## Escherichia coli ihfA (Integration host factor subunit alpha)

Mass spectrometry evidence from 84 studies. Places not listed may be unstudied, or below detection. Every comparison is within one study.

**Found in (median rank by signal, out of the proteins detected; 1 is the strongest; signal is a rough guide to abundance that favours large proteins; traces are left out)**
  cultured cells (Escherichia coli with Escherichia phage hildybeyeler) [no. 140 of 2400 (1 study)]
  biofilm [no. 230 of 2100 (2 studies, 78 to 390)]
  cultured cells (Escherichia coli with Escherichia virus T7) [no. 280 of 2700 (1 study)]
  cultured cells [no. 220 of 1600 (70 studies, middle half 160 to 330)]
  cultured cells (Escherichia coli with Piromyces finnis) [no. 260 of 1600 (1 study)]
  cultured cells (Escherichia coli with Eggerthella lenta) [no. 250 of 1300 (1 study)]
  adhered cells [no. 280 of 1000 (1 study)]
  SNU-C5 cells (Homo sapiens with Escherichia coli) [no. 4900 of 9100 (1 study)]

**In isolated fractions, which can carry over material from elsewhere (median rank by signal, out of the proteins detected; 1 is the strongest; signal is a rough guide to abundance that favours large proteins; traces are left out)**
  cultured cells, biomineralized gold nanoparticles [no. 3 of 230 (1 study)]
  cultured cells, soluble high molecular weight fraction [no. 54 of 1800 (1 study)]
  cultured cells, insoluble fraction [no. 170 of 2000 (2 studies, 72 to 270)]
  cultured cells, protein aggregates [no. 220 of 2400 (1 study)]
  cultured cells, ribosomes [no. 140 of 660 (1 study)]
  colony biofilm, outer membrane and extracellular matrix [no. 150 of 610 (1 study)]
  cultured cells, Tris-soluble fraction [no. 180 of 830 (1 study)]
  cultured cells, membranes [no. 260 of 1300 (1 study)]
  cultured cells, soluble fraction [no. 390 of 2100 (1 study)]
  cultured cells, OOPS interphase [no. 290 of 1100 (1 study)]

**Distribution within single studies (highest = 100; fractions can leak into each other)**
  fractions of cultured cells: membrane vesicles, gradient fraction 2 100, membrane vesicles, gradient fraction 11 69, membrane vesicles, gradient fraction 10 44, membranes 36, down to membrane vesicles, gradient fraction 4 19
  fractions of cultured cells: Tris-soluble fraction 100, Tris/Triton X-100-soluble fraction 8

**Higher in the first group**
  pta mutant vs wild type — Escherichia coli cells — 1.6× (n=3)
  editing-deficient IleRS vs wild-type IleRS, both with clpB deletion and valine added — Escherichia coli K-12 cells — 1.8× (n=4)
  editing-deficient IleRS vs wild-type IleRS, both with clpB deletion and norvaline added — Escherichia coli K-12 cells — 1.9× (n=4)
  valine added vs no addition, editing-deficient IleRS with clpB deletion — Escherichia coli K-12 cells — 1.6× (n=4)
  norvaline added vs no addition, editing-deficient IleRS with clpB deletion — Escherichia coli K-12 cells — 1.7× (n=4); this study has 2 more such comparisons
  Resc4 expression vs natural metC expression — soluble fraction of E. coli delta metC cells grown in minimal medium to stationary phase — 1.7× (n=3)
  EPEC-0 infection (2 h) vs uninfected — human SNU-C5 colorectal cancer cells — 23× (n=2)
  EPEC-2 infection (2 h) vs uninfected — human SNU-C5 colorectal cancer cells — 98× (n=2)
  EPEC-1 TirAA infection (2 h) vs uninfected — human SNU-C5 colorectal cancer cells — 150× (n=2)

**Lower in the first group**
  periplasmic hGH production (Hbp signal peptide) vs empty vector — Escherichia coli W3110 Δrha cells carrying a rhamnose-inducible expression vector, grown in LB — 4× (n=3)
  periplasmic hGH production (OmpA signal peptide) vs empty vector — Escherichia coli W3110 Δrha cells carrying a rhamnose-inducible expression vector, grown in LB — 2.5× (n=3)
  periplasmic hGH production (PhoA signal peptide) vs empty vector — Escherichia coli W3110 Δrha cells carrying a rhamnose-inducible expression vector, grown in LB — 2.6× (n=3)
  evolved K4Me2 vs K4e parental strain, during mevalonate production — engineered formatotrophic Escherichia coli K4 strains carrying the mevalonate pathway plasmid — 1.5× (n=4)
  glucose plus casamino acids vs glucose only, strain LY177 — Escherichia coli cells grown in M9 minimal medium — 1.7× (n=3)
  stationary phase (22 h) vs exponential phase (3 h) — Escherichia coli BLR(DE3) cells grown in Luria Bertani broth — 4.2× (n=5)

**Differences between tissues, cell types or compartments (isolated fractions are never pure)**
  Tris/Triton X-100-soluble fraction vs Tris-soluble fraction — Escherichia coli K-12 MG1655 cells grown in LB to early stationary phase — 8× lower (n=3)
  outer membrane vesicles vs parent whole bacteria — Escherichia coli cultured cells — 16× lower (n=3)